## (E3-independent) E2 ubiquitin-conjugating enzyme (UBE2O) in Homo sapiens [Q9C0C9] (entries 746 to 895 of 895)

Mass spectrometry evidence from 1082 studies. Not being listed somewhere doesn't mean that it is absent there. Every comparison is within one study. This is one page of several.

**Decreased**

- human MHH-ES-1 Ewing sarcoma cells with doxycycline-inducible EWSR1-FLI1 shRNA; doxycycline-induced EWSR1-FLI1 knockdown vs untreated: 1.8x (n=3)
- human OMM2.5 uveal melanoma cells expressing Cas9 with a doxycycline-inducible CDS2 sgRNA; doxycycline-induced CDS2 knockout vs DMSO vehicle: 1.3x (n=3)
- human PaTu-8902 pancreatic cancer cells; 5 uM brequinar (24 h) vs DMSO: 1.3x (n=3)
- human PaTu-8902 pancreatic cancer cells; 500 nM brequinar (7 days) vs DMSO: 1.7x (n=3)
- human PaTu-8902 pancreatic cancer cells; 5 uM brequinar (7 days) vs DMSO: 1.5x (n=3)
- human PC-3 prostate cancer cells; long-term zinc treatment vs untreated: 2.4x (n=3)
- human erythrocytes isolated from peripheral blood vs human circulating reticulocytes isolated from peripheral blood; erythrocytes vs circulating reticulocytes: 1.5x (n=4)
- human SH-SY5Y neuroblastoma cells; retinoic acid in 10% FBS for 6 days vs undifferentiated: 1.8x (n=3)
- human SH-SY5Y neuroblastoma cells; retinoic acid then retinoic acid plus TPA in 10% FBS for 6 days vs undifferentiated: 1.8x (n=3)
- human SH-SY5Y neuroblastoma cells; retinoic acid then retinoic acid plus TPA in 3% FBS for 6 days vs undifferentiated: 1.5x (n=3)
- human SW620 colorectal cancer cells; oxaliplatin vs untreated, both with OGT knockdown: 6.9x (n=3)
- human U251 glioblastoma cells under continuous temozolomide treatment; temozolomide for 6 days vs untreated: 1.9x (n=5)
- chromatin fraction of human U2OS cells; H2O2 (60 min) vs untreated: quantified only in untreated (n=4)
- human UM-Chor1 chordoma cells expressing Cas9; TBXT-inhibiting DARPin D4 vs control DARPin E3_5, both with non-targeting sgRNA: 1.8x (n=3)
- human UM-Chor1 chordoma cells expressing Cas9; TBXT-inhibiting DARPin D4 vs control DARPin E3_5, both with IGFBP3 knockout: 1.6x (n=3)

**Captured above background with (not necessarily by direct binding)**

- anti-GFP pull-downs from human 293 cells; GFP-USP11(C318S) pull-down vs GFP alone: quantified only in USP11 C318S (n=3)
- GFP pull-downs from human cells; full-length MKLP2-GFP pull-down vs GFP alone: quantified only in MKLP2 full-length (n=3)
- streptavidin pull-downs of biotinylated proteins from human cells expressing TurboID constructs; TurboID-KCNK3 pull-down vs YFP or empty-vector control: 3.2x (n=4)
- His-tag pull-downs from cultured human cells; His-VAPA pull-down vs His-GFP alone: 3.6x (n=4)
- BioID proximity-labeling pull-downs from human Flp-In T-REx 293 cells; BirA-ADAR1 p110 EAA mutant vs BirA-GFP, untreated: quantified only in p110 EAA untreated (n=3)
- immunoprecipitates from DSP-crosslinked human HCT116 cells; anti-Protrudin immunoprecipitation vs no-antibody control: 3x (n=3)
- anti-GFP pull-downs from human HEK293 cells expressing ZCCHC4-GFP vs anti-GFP pull-downs from human HEK293 cells expressing GFP; ZCCHC4-GFP pull-down vs GFP alone: quantified only in ZCCHC4-GFP (n=6)
- affinity enrichments from human HEK293 cell extracts; ubiquitin bait vs empty beads: 290x (n=3)
- affinity enrichments from human HEK293 cell extracts; pS65-ubiquitin bait vs empty beads: 190x (n=3)
- affinity enrichments from human HEK293 cell extracts; non-hydrolyzable pS65-ubiquitin bait vs empty beads: 320x (n=3)
- proximity-labelled proteins in human Flp-In T-REx 293 UPF3B knockout cells; TurboID-UPF3B wild type vs TurboID control: quantified only in UPF3B wild type (n=3)
- anti-FLAG pull-downs from human Flp-In T-REx HEK-293 cells expressing BirA-FLAG-GATAD1; wild-type GATAD1 pull-down vs non-induced control: 3.9x (n=3)
- anti-FLAG pull-downs from human Flp-In T-REx HEK-293 cells expressing BirA-FLAG-GATAD1; GATAD1 S102A pull-down vs non-induced control: 2.8x (n=3)
- streptavidin pull-downs of probe-labelled HEK293 cell lysate; alkyne probe ABP865 pull-down vs DMSO: quantified only in Probe ABP865 (n=3)
- Strep affinity pull-downs from human HEK293T cells; TwinStrep-AMPK alpha1 pull-down vs vector control pull-down: 6.1x (n=3)
- streptavidin pull-downs from human HEK293T cells transiently expressing BirA* fusion proteins; HDAC1-BirA* pull-down vs BirA*-NLS: 2.3x (n=3)
- Strep-Tactin pull-downs from human HEK293T cell lysate; H1.2 pull-down vs empty beads: 500x (n=3)
- Strep-Tactin pull-downs from human HEK293T cell lysate; ubiquitin pull-down vs empty beads: 130x (n=3)
- Strep-tag pull-downs from human HEK293T cell lysate with recombinant H1.2 bait vs Strep-tag pull-downs from human HEK293T cell lysate with no bait protein; H1.2 pull-down vs beads only: 170x (n=3)
- Strep-Tactin pull-downs from human HEK293T whole cell extract; Strep-tagged ubiquitin pull-down vs empty beads: 81x (n=3)
- human 293T cells expressing APEX2 alone or APEX2-tagged ER exit site components; APEX2-SEC13 vs APEX2 alone, in parental cells: quantified only in PAR SEC13 (n=4)
- human 293T cells expressing APEX2 alone or APEX2-tagged ER exit site components; APEX2-SEC12 vs APEX2 alone, in TECPR2 mutant cells: quantified only in MUT SEC12 (n=4)
- human 293T cells expressing APEX2 alone or APEX2-tagged ER exit site components; APEX2-SEC13 vs APEX2 alone, in TECPR2 mutant cells: quantified only in MUT SEC13 (n=4)
- human 293T cells expressing APEX2 alone or APEX2-tagged ER exit site components; APEX2-SEC16A vs APEX2 alone, in TECPR2 mutant cells: quantified only in MUT SEC16A (n=4); this study has 2 more such comparisons
- anti-FLAG pull-downs from human HEK293T cells; RPL19-9xFLAG pull-down vs parental HEK293T pull-down: quantified only in RPL19 bait (n=4)
- anti-HA pull-downs from human HepG2-NTCP cells transfected with empty vector or HA-tagged hepatitis B virus core protein; HBc-HA pull-down vs empty vector control pull-down: quantified only in HBc-HA (n=3)
- streptavidin pull-downs from human HLF hepatocellular carcinoma cells expressing doxycycline-induced BirA-tagged proteins; BirA-alpha-catenin pull-down vs BirA empty vector: quantified only in BirA-CTNNA1 (n=3)
- neutravidin pull-downs of biotinylated proteins from human NB4 cells expressing BirA ligase; C/EBPα p42-BirA vs BirA alone: 3.7x (n=8)
- affinity enrichments from human SH-SY5Y cell extracts; ubiquitin bait vs empty beads: quantified only in Ub (n=3)
- affinity enrichments from human SH-SY5Y cell extracts; non-hydrolyzable pS65-ubiquitin bait vs empty beads: quantified only in nh-pUb (n=3)
- streptavidin pull-downs from human SH-SY5Y cells stably expressing myc-APEX2-CCNF; APEX2-CCNF biotinylation with biotin-phenol vs without biotin-phenol: 19x (n=3)
- streptavidin pull-downs of biotinylated proteins from human U87-MG cells expressing doxycycline-induced MX2 constructs with TurboID; MX2-TurboID fusion vs TurboID released from MX2 (T2A control), no interferon: 3.1x (n=4)
- streptavidin pull-downs of biotinylated proteins from human U87-MG cells expressing doxycycline-induced MX2 constructs with TurboID; MX2-TurboID fusion vs TurboID released from MX2 (T2A control), both infected with HSV-1: 3.1x (n=4)

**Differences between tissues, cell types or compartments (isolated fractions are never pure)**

- Homo sapiens; embryonal carcinoma cells vs foreskin fibroblasts: quantified only in EC cells (n=3)
- Homo sapiens; primary adipocytes vs stromal vascular fraction: 2.9x lower (n=7)
- Homo sapiens blood plasma; extracellular vesicles vs neat plasma: 2.2x lower (n=2, technical repeats)
- extracellular vesicles isolated by density gradient from postmortem brain tissue of individuals with Alzheimer's disease; density fraction 7 (mitochondria-enriched EVs) vs fraction 4 (endo-lysosomal-enriched EVs): 1.8x lower (n=8)
- archival FFPE triple-negative breast cancer tissue, laser-microdissected cellular neighborhoods; immune-enriched vs tumor-enriched cellular neighborhood: 1.6x lower (n=4)
- Homo sapiens CD4+ T cells; nucleus vs cytosol, resting cells: 4.9x lower (n=3)
- Homo sapiens CD4+ T cells; membrane/organelle fraction vs cytosol, resting cells: 3.5x lower (n=3)
- cortical brain tissue of healthy adult humans; isolated cerebral vessels vs bulk cortical tissue: 5.6x lower (n=4)
- Homo sapiens cultured cells; nucleus vs cytoplasm in mock-infected cells: 80x lower (n=4)
- conditioned medium of human DiFi colorectal cancer cells; supermeres vs extracellular vesicle pellet, 3D culture: quantified only in EV pellet 3D (n=3)
- Homo sapiens; embryonic stem cells vs foreskin fibroblasts: quantified only in hESCs (n=3)
- Homo sapiens; fibroblasts vs embryonic stem cells: 2.7x lower (n=3)
- Homo sapiens; fibroblasts vs iPSCs: 2.3x lower (n=3)
- Homo sapiens; foreskin fibroblasts vs H9 embryonic stem cells: 1.5x lower (n=3)
- Homo sapiens; foreskin fibroblasts vs HS980 embryonic stem cells: 1.8x lower (n=3)
- Homo sapiens HEK293F cells; nuclear fraction vs cytoplasmic fraction: 6.9x lower (n=4)
- human HEK293T cells expressing cleavable epitope-tagged REEP5; microsomes vs cell lysate: 1.5x lower (n=3)
- human HEK293T cells expressing cleavable epitope-tagged SEC61b; microsomes vs cell lysate: 1.4x lower (n=3)
- Homo sapiens; hepatic stellate cells vs hepatocytes: 4.5x higher (n=3)
- Homo sapiens; HepG2 cells vs PH5CH hepatocytes: 1.6x higher (n=3)
- Homo sapiens; HT-29 cells vs iPSCs: 1.8x lower (n=3)
- Homo sapiens; Huh-7 Lunet hepatoma cells vs HEK293 cells: 2.2x lower (n=4)
- Homo sapiens; HUVECs vs iPSCs: 1.8x lower (n=3)
- Homo sapiens iPSC-derived cortical neurons; neurites vs somata, wild-type ZNF804A: 2.6x higher (n=5)
- Homo sapiens; KURAMOCHI vs OVSAHO cells: 2.1x lower (n=6)
- Homo sapiens; KURAMOCHI vs NIHOVCAR3 cells: 3.4x lower (n=6)
- Homo sapiens; liver sinusoidal endothelial cells vs hepatocytes: 11x higher (n=3)
- Homo sapiens; MCF-7 vs HEK293 cells: 1.9x lower (n=3)
- human neural stem cells; nucleus vs whole cell input: 3.9x lower (n=4)
- human neural stem cells; nucleus vs cytosol: 4.1x lower (n=4)
- Homo sapiens; RKO cells vs iPSCs: 1.9x lower (n=3)
- Homo sapiens trophectoderm stem cells; extracellular vesicles vs whole cell lysate: 2.4x higher (n=6)

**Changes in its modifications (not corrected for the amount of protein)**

- K1292 ubiquitination (GlyGly on lysine) (Q9C0C9): human HepG2 cells stably transduced with lentivirus; serpinc1 overexpression vs control lentivirus: 2.2x lower (n=3)
- K136 acetylation (Q9C0C9): human HAP1 cells; HDAC3 knockout with catalytically inactive HDAC3 vs wild type: 1.6x lower (n=3)
- S102 phosphorylation (Q9C0C9): human SH-SY5Y neuroblastoma cells, serum-starved for 4 h; 1Ins analog (10 nM, 15 min) vs unstimulated: 6.2x lower (n=6)
- S115 phosphorylation (Q9C0C9): human NCI-H358 lung cancer cells; MRTX1257 (24 h) vs DMSO: 1.4x lower (n=4)
- S115 phosphorylation (Q9C0C9): human retinal pigment epithelial cells; USP7 inhibitor (2 h) vs untreated: 2x lower (n=3)
- S115 phosphorylation (Q9C0C9): human retinal pigment epithelial cells; USP7 inhibitor (4 h) vs untreated: 1.9x lower (n=2)
- S115 phosphorylation (Q9C0C9): human retinal pigment epithelial cells; okadaic acid vs untreated: 1.7x lower (n=3)
- S320 phosphorylation (Q9C0C9): human BL-2 Burkitt lymphoma cells; 30 min anti-IgM stimulation vs unstimulated, both with DMSO solvent: 2.2x higher (n=2)
- S381 phosphorylation (Q9C0C9): human BL-2 Burkitt lymphoma cells; 30 min anti-IgM stimulation vs unstimulated, both with DMSO solvent: 1.4x higher (n=2)
- S399 phosphorylation (Q9C0C9): human cardiac myocytes (HCM) in culture; 10% serum (10 min) vs untreated: 1.8x higher (n=4)
- S399 phosphorylation (Q9C0C9): human ML-1 cells; 10% serum (10 min) vs untreated: 7x higher (n=4)
- S401 phosphorylation (Q9C0C9): human BT-474 cells; 10% serum (10 min) vs untreated: 1.6x lower (n=4)
- S401 phosphorylation (Q9C0C9): human cardiac myocytes (HCM) in culture; 10% serum (10 min) vs untreated: 4.5x lower (n=4)
- S401 phosphorylation (Q9C0C9): human RPE1 epithelial cells; DYRK1B-SFB overexpression (doxycycline, 36 h) vs DYRK1B control line: 1.6x lower (n=2)
- S401 phosphorylation (Q9C0C9): differentiated human SGBS adipocytes at day 12 vs human SGBS preadipocytes; differentiated adipocytes (solvent) vs preadipocytes: quantified only in preadipocytes (n=4)
- S431 phosphorylation (Q9C0C9): human OVCAR5 ovarian cancer cells; cisplatin for 24 h vs untreated, V5-CT45 cells: 4x higher (n=4)
- S439 phosphorylation (Q9C0C9): human A549-ACE2 cells; SARS-CoV-2 infection (24 h) vs mock: 2.6x higher (n=3)
- S441 phosphorylation (Q9C0C9): FACS-sorted erythroid cells from in vitro differentiation of human CD34+ hematopoietic stem and progenitor cells; orthochromatic stage vs polychromatophilic stage: 6x higher (n=4)
- S515 phosphorylation (Q9C0C9): human BL-2 Burkitt lymphoma cells; 30 min anti-IgM stimulation vs unstimulated, both with DMSO solvent: 1.3x higher (n=2)
- S515 phosphorylation (Q9C0C9): human primary CD8+ T cells; prostaglandin E2 vs untreated: 2.7x higher (n=5)
- S515 phosphorylation (Q9C0C9): human NCI-H358 lung cancer cells; MRTX1257 (24 h) vs DMSO: 1.5x lower (n=4)
- S515 phosphorylation (Q9C0C9): human HaCaT cells; 10% serum (10 min) vs untreated: 34x higher (n=4)
- S515 phosphorylation (Q9C0C9): human hepatocellular carcinoma cells, phosphopeptide-enriched; glucagon vs vehicle: 41x higher (n=4)
- S515 phosphorylation (Q9C0C9): human ML-1 cells; 10% serum (10 min) vs untreated: 3.1x higher (n=4)
- S515 phosphorylation (Q9C0C9): human MM.1S multiple myeloma cells; z-VAD-FMK added to carfilzomib vs carfilzomib alone: 2.1x higher (n=3)
- S515 phosphorylation (Q9C0C9): human PANC-1 pancreatic carcinoma cells; vvDD-IL2 vaccinia virus infection vs mock: 2.1x lower (n=4)
- S515 phosphorylation (Q9C0C9): human RPE1 epithelial cells; DYRK1B-SFB overexpression (doxycycline, 36 h) vs DYRK1B control line: 1.4x higher (n=2)
- S515 phosphorylation (Q9C0C9): human RPE-1 retinal pigment epithelial cells; kinase-dead DYRK1A(K188R)-SFB vs wild-type DYRK1A-SFB overexpression: 2.3x higher (n=4)
- S515 phosphorylation (Q9C0C9): differentiated human SGBS adipocytes at day 12; 2 µM rosiglitazone vs solvent control: 5.6x higher (n=4)
- S515 phosphorylation (Q9C0C9): differentiated human SGBS adipocytes at day 12 vs human SGBS preadipocytes; differentiated adipocytes (solvent) vs preadipocytes: 7.9x lower (n=4)
- S515 phosphorylation (Q9C0C9): human pluripotent stem cells differentiating into cerebral organoids; 4 days vs 0 min of differentiation: 2.2x higher (n=4)
- S515 phosphorylation (Q9C0C9): human pluripotent stem cells differentiating into cerebral organoids; 8 days vs 0 min of differentiation: 1.9x higher (n=4)
- S515 phosphorylation (Q9C0C9): human SU-DHL-4 cells; additional 10% serum (10 min) vs untreated: 1.8x lower (n=4)
- S519 phosphorylation (Q9C0C9): differentiated human SGBS adipocytes at day 12; 2 µM rosiglitazone vs solvent control: 6.8x higher (n=4)
- S836 phosphorylation (Q9C0C9): human BL-2 Burkitt lymphoma cells; 30 min anti-IgM stimulation vs unstimulated, both with DMSO solvent: 1.8x lower (n=2)
- S836 phosphorylation (Q9C0C9): washed blood platelets from healthy adult volunteers; CRP-XL (10 µg/ml, 5 min) vs resting: 1.9x higher (n=5)
- S836 phosphorylation (Q9C0C9): human MIA PaCa-2 cells; 10% serum (10 min) vs untreated: 2.5x lower (n=4)
- S836 phosphorylation (Q9C0C9): human PANC-1 pancreatic carcinoma cells; vvDD-IL2 vaccinia virus infection vs mock: 1.5x lower (n=4)
- S836 phosphorylation (Q9C0C9): human RPE-1 retinal pigment epithelial cells; DYRK1A(WT)-SFB overexpression vs parental: 2.4x lower (n=4)
- S836 phosphorylation (Q9C0C9): human RPE-1 retinal pigment epithelial cells; kinase-dead DYRK1A(K188R)-SFB vs wild-type DYRK1A-SFB overexpression: 2.6x higher (n=4)
- S836 phosphorylation (Q9C0C9): human U251 glioblastoma cells; 10 µM ALGERNON (72 h) vs untreated: 1.6x higher (n=4)
- S839 phosphorylation (Q9C0C9): human BL-2 Burkitt lymphoma cells; 30 min anti-IgM stimulation vs unstimulated, both with DMSO solvent: 1.7x higher (n=2)
- S839 phosphorylation (Q9C0C9): washed blood platelets from healthy adult volunteers; CRP-XL (10 µg/ml, 5 min) vs resting: 2x higher (n=5)
- S839 phosphorylation (Q9C0C9): human BT-474 cells; 10% serum (10 min) vs untreated: 1.6x higher (n=4)
- S839 phosphorylation (Q9C0C9): human cardiac myocytes (HCM) in culture; 10% serum (10 min) vs untreated: 2x higher (n=4)
- S839 phosphorylation (Q9C0C9): human DLD-1 cells; 10% serum (10 min) vs untreated: 1.7x higher (n=4)
- S839 phosphorylation (Q9C0C9): FACS-sorted erythroid cells from in vitro differentiation of human CD34+ hematopoietic stem and progenitor cells; orthochromatic stage vs polychromatophilic stage: 3.5x higher (n=4)
- S839 phosphorylation (Q9C0C9): human NCI-H358 lung cancer cells; MRTX1257 (24 h) vs DMSO: 1.6x lower (n=4)
- S839 phosphorylation (Q9C0C9): human HMEC-1 microvascular endothelial cells; cardiac progenitor cell EVs (30 min) vs PBS: 1.7x higher (n=3)
- S839 phosphorylation (Q9C0C9): human OVCAR5 ovarian cancer cells; cisplatin for 24 h vs untreated, V5-CT45 cells: 1.5x lower (n=4)
- S839 phosphorylation (Q9C0C9): human RPE1 epithelial cells; DYRK1B-SFB overexpression (doxycycline, 36 h) vs DYRK1B control line: 1.8x higher (n=2)
- S839 phosphorylation (Q9C0C9): human skin-derived mast cells cultured from skin; SCF (8 min) vs untreated: 5.1x higher (n=3)
- S839 phosphorylation (Q9C0C9): human skin-derived mast cells cultured from skin; SCF (30 min) vs untreated: 12x higher (n=3)
- S839 phosphorylation (Q9C0C9): human skin-derived mast cells cultured from foreskin tissue; SCF (8 min) vs untreated: 5.1x higher (n=3)
- S839 phosphorylation (Q9C0C9): human skin-derived mast cells cultured from foreskin tissue; SCF (30 min) vs untreated: 12x higher (n=3)
- S839 phosphorylation (Q9C0C9): CMAS knockout THP-1 macrophages stimulated with LPS; lipid-tethered Siglec-9 glycopolypeptide vs vehicle, both with LPS for 5 min: 1.7x higher (n=3)
- S87 and/or S89 phosphorylation (Q9C0C9): human A549-ACE2 cells; SARS-CoV-2 infection (24 h) vs mock: 1.9x lower (n=3)
- S87 and/or S89 phosphorylation (Q9C0C9): human Jurkat T cells; activation for 18 h vs unstimulated: 1.7x lower (n=3)
- S87 and/or S89 phosphorylation (Q9C0C9): human MM.1S multiple myeloma cells; z-VAD-FMK added to carfilzomib vs carfilzomib alone: 3.6x lower (n=3)
- S87 and/or S89 phosphorylation (Q9C0C9): human OVCAR5 ovarian cancer cells; cisplatin for 24 h vs untreated, V5 control cells: 3.9x higher (n=4)
- S87 and/or S89 phosphorylation (Q9C0C9): human OVCAR5 ovarian cancer cells; cisplatin for 24 h vs untreated, V5-CT45 cells: 4.3x higher (n=4)
- S896 phosphorylation (Q9C0C9): human NCI-H358 lung cancer cells; MRTX1257 (72 h) vs DMSO: 2x lower (n=4)
- S896 phosphorylation (Q9C0C9): human PANC-1 pancreatic carcinoma cells; vvDD-IL2 vaccinia virus infection vs mock: 1.4x lower (n=4)
- S896 phosphorylation (Q9C0C9): human pluripotent stem cells differentiating into cerebral organoids; 8 days vs 0 min of differentiation: 1.3x lower (n=4)
- S896 phosphorylation (Q9C0C9): human SW837 colorectal cancer cells; MRTX1257 (72 h) vs DMSO: 1.6x lower (n=4)
- T1222 phosphorylation (Q9C0C9): human DLD-1 cells; 10% serum (10 min) vs untreated: 2.5x lower (n=4)
- T404 phosphorylation (Q9C0C9): human retinal pigment epithelial cells; USP7 inhibitor (2 h) vs untreated: 1.4x lower (n=3)
- T404 phosphorylation (Q9C0C9): human retinal pigment epithelial cells; USP7 inhibitor (4 h) vs untreated: 1.3x lower (n=2)
- T404 phosphorylation (Q9C0C9): human retinal pigment epithelial cells; okadaic acid vs untreated: 2.1x lower (n=3)
- T838 phosphorylation (Q9C0C9): human NCI-H358 lung cancer cells; MRTX1257 (24 h) vs DMSO: 1.6x lower (n=4)